== SPAC29A4.15 Serine--tRNA ligase, cytoplasmic in Schizosaccharomyces pombe [O14018] ==

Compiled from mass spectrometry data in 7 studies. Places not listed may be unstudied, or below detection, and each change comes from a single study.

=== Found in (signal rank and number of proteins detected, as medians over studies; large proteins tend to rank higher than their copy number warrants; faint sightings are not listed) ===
cultured cells	no. 200 of 1800 (4 studies, 150 to 280)

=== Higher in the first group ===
phosphate starvation for 12 h vs phosphate-replete medium [culture medium of Schizosaccharomyces pombe cells grown in defined synthetic medium for 12 h]: 3x (n=3)

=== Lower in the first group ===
phosphate-free medium for 8 h vs before starvation [Schizosaccharomyces pombe whole-cell lysates]: 1.5x
phosphate-free medium for 12 h vs before starvation [Schizosaccharomyces pombe whole-cell lysates]: 1.6x
phosphate-free medium for 24 h vs before starvation [Schizosaccharomyces pombe whole-cell lysates]: 1.9x

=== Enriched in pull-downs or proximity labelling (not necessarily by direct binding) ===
Epe1ΔN150-GFP pull-down vs untagged control [anti-GFP pull-downs from Schizosaccharomyces pombe cells]: 2.5x (n=3)